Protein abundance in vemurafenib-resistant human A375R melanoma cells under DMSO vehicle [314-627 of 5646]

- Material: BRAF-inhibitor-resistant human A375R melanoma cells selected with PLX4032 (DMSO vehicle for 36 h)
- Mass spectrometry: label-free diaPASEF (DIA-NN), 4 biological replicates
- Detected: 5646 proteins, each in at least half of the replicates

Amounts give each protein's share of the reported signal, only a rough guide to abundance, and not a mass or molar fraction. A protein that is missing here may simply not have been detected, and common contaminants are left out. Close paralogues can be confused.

ETF1: 0.06%; IMMT: 0.06%; PSMB2: 0.06%; PPM1G: 0.06%; EIF4H: 0.059%; ESD: 0.059%; RAB10: 0.059%; MTAP: 0.059%; HNRNPA0: 0.058%; VDAC1: 0.058%; RPS5: 0.058%; DDX21: 0.058%; ALYREF: 0.058%; HMGB2: 0.058%; PSAP: 0.058%; GANAB: 0.058%; RAB7A: 0.058%; G3BP1: 0.058%; RCC1: 0.058%; BANF1: 0.057%; ACOT7: 0.057%; ACSL3: 0.057%; NOP58: 0.057%.
RPS11: 0.057%; ALDH1A3: 0.056%; SNU13: 0.056%; FKBP1A: 0.056%; ST13: 0.056%; LASP1: 0.056%; H2AZ2: 0.056%; EIF2S1: 0.055%; DDX5: 0.055%; TBCA: 0.055%; MKI67: 0.055%; DDT: 0.055%; MANF: 0.055%; DHX15: 0.055%; CSE1L: 0.054%; PRMT1: 0.054%; VDAC2: 0.054%; PSMC3: 0.054%; HSP90AB4P: 0.054%; RUVBL2: 0.053%; DDX1: 0.053%; MAGOH/MAGOHB: 0.053%; TRA2B: 0.053%.
RANBP1: 0.053%; DDOST: 0.053%; DSTN: 0.053%; TPD52L2: 0.053%; ATP1A1: 0.053%; IL13RA2: 0.052%; PSME2: 0.052%; TXNDC17: 0.052%; TARDBP: 0.051%; DHX30: 0.051%; GNG12: 0.051%; TPM4: 0.051%; RPN2: 0.051%; ERP29: 0.051%; PRKDC: 0.051%; AKR1B1: 0.05%; KHDRBS1: 0.05%; LMNB1: 0.05%; EWSR1: 0.05%; EIF3C: 0.05%; DHX37: 0.05%; PSMB3: 0.05%; TOP1: 0.049%.
APRT: 0.049%; DDX39A: 0.049%; EIF1: 0.049%; SNRNP70: 0.049%; SF3B1: 0.048%; FKBP10: 0.048%; SHMT2: 0.048%; AARS1: 0.048%; S100A13: 0.048%; RARS1: 0.048%; EIF3A: 0.048%; RSL1D1: 0.047%; PDIA4: 0.047%; ETFA: 0.046%; MYBBP1A: 0.046%; HYOU1: 0.046%; ACTN1: 0.046%; PARP1: 0.046%; COTL1: 0.046%; TFRC: 0.046%; PSMD3: 0.046%; ANXA6: 0.046%; RPS15: 0.046%.
OAT: 0.045%; CD63: 0.045%; GSTO1: 0.045%; IPO5: 0.045%; DEK: 0.045%; PSMD2: 0.045%; IGF2BP2: 0.045%; S100A6: 0.045%; MYH9: 0.045%; ATP5F1D: 0.045%; PLOD3: 0.045%; HINT1: 0.045%; SERPINH1: 0.045%; EIF1AX: 0.045%; EIF4A3: 0.044%; RPL26: 0.044%; HNRNPF: 0.044%; PSMD11: 0.044%; WDR1: 0.044%; DUT: 0.044%; SUPT16H: 0.044%; UBE2V2: 0.044%; HPCAL1: 0.044%.
CAPRIN1: 0.044%; NSMCE3: 0.043%; U2AF2: 0.043%; SAR1A: 0.043%; CALU: 0.043%; SRP9: 0.043%; BUB3: 0.043%; PAGE5: 0.043%; LAMP2: 0.043%; SF3B2: 0.043%; NOP2: 0.043%; SERPINE2: 0.042%; CTNNA1: 0.042%; FTSJ3: 0.042%; SLC1A5: 0.042%; GOT2: 0.042%; NUDC: 0.042%; SMS: 0.042%; UBE2V1: 0.042%; PPP2CB: 0.042%; PSAT1: 0.042%; EFHD2: 0.042%; USP14: 0.042%.
PSMB1: 0.042%; PSMC1: 0.041%; SEC61B: 0.041%; FKBP4: 0.041%; COPA: 0.041%; LRPPRC: 0.041%; HDAC1: 0.041%; EIF2S2: 0.04%; GTF2I: 0.04%; WARS1: 0.04%; PDHA1: 0.04%; CMPK1: 0.04%; RCC2: 0.04%; ATP5MK: 0.04%; PSME1: 0.04%; PDAP1: 0.04%; GARS1: 0.039%; HNRNPH3: 0.039%; FLNB: 0.039%; RAB11B: 0.039%; CAND1: 0.039%; MGST1: 0.039%; ELAVL1: 0.039%.
SNRPF: 0.039%; RAC1: 0.039%; NANS: 0.039%; BCAP31: 0.039%; EIF3E: 0.039%; RPN1: 0.039%; GNB2: 0.039%; HSD17B10: 0.039%; ASNS: 0.039%; SRSF5: 0.039%; MPDU1: 0.039%; PUF60: 0.039%; NME2: 0.038%; UBE2L3: 0.038%; GET3: 0.038%; ATP5F1C: 0.038%; GPRC5A: 0.038%; GNAS: 0.038%; PDCD6: 0.038%; CNPY2: 0.038%; PSMB6: 0.038%; RAD50: 0.038%; GSN: 0.038%.
NARS1: 0.038%; GMPS: 0.038%; ATP5MF-PTCD1: 0.037%; COLGALT1: 0.037%; KARS1: 0.037%; PDLIM1: 0.037%; EIF3L: 0.037%; UBAP2L: 0.037%; NAMPT: 0.037%; EIF4G1: 0.037%; CAVIN1: 0.037%; EIF3G: 0.037%; GTPBP4: 0.037%; CBR1: 0.036%; SRPRB: 0.036%; MTPN: 0.036%; FABP5: 0.036%; SRSF2: 0.036%; MCTS1: 0.036%; ANP32A: 0.036%; CLIC4: 0.036%; CSTB: 0.036%; CAPNS1: 0.036%.
CYB5R3: 0.036%; SF3B3: 0.036%; ATP1B3: 0.036%; SMARCA5: 0.036%; EHD4: 0.036%; EZR: 0.036%; SND1: 0.036%; PSMC4: 0.035%; MTHFD1: 0.035%; STRAP: 0.035%; CHD4: 0.035%; MYOF: 0.035%; ATP5PO: 0.035%; SRSF9: 0.035%; NDUFA4: 0.035%; TMED10: 0.035%; TXNDC5: 0.035%; B4DLN1 (Mitochondrial dicarboxylate carrier): 0.035%; ETFB: 0.035%; SNRPD2: 0.035%; GNB4: 0.034%; DNAJA1: 0.034%; PSMD12: 0.034%.
EFTUD2: 0.034%; GNAI2: 0.034%; TECR: 0.034%; EIF2S3: 0.034%; PPP2R1A: 0.034%; UBE2M: 0.034%; PSMA5: 0.034%; GLUD1: 0.034%; ERH: 0.034%; EPRS1: 0.034%; DYNLL1: 0.034%; EIF3F: 0.034%; CSRP1: 0.034%; FKBP2: 0.034%; GNPDA1: 0.034%; TMEM109: 0.034%; EIF3K: 0.034%; EIF3B: 0.034%; LSM4: 0.034%; CDC42: 0.034%; ACLY: 0.034%; MARS1: 0.033%; PCNA: 0.033%.
TGM2: 0.033%; RAP1A: 0.033%; ANP32E: 0.033%; CPNE3: 0.033%; NOP56: 0.033%; GART: 0.033%; RHOT2: 0.033%; S100A4: 0.033%; ARF5: 0.033%; E5RI56 (S-phase kinase-associated protein 1): 0.033%; UCHL5: 0.033%; KIF5B: 0.033%; YWHAH: 0.033%; WDR41: 0.033%; COPB2: 0.033%; RNPEP: 0.033%; IFI16: 0.033%; YARS1: 0.033%; NUDT21: 0.033%; ARCN1: 0.032%; CTTN: 0.032%; CNN3: 0.032%; PRPF19: 0.032%.
TXNRD1: 0.032%; GLRX3: 0.032%; DARS2: 0.032%; AIP: 0.032%; SSRP1: 0.032%; SH3KBP1: 0.032%; FTH1: 0.032%; ACTR2: 0.032%; SF3B4: 0.032%; SSB: 0.032%; TIAL1: 0.032%; TLN1: 0.032%; CDK1: 0.032%; TALDO1: 0.032%; PSMB4: 0.032%; GLO1: 0.032%; PYCR2: 0.031%; ACP1: 0.031%; PSPC1: 0.031%; COPB1: 0.031%; ESYT1: 0.031%; CAD: 0.031%; SNRPC: 0.031%.
WDR46: 0.031%; S100A16: 0.031%; SP100: 0.031%; PSMD14: 0.031%; PSMC2: 0.031%; FLRT3: 0.031%; CUTA: 0.031%; C8orf33: 0.031%; DAZAP1: 0.031%; ATP5MG: 0.031%; TIMM13: 0.031%; PAFAH1B1: 0.031%; PGM2: 0.031%; PGD: 0.031%; NDUFA13: 0.03%.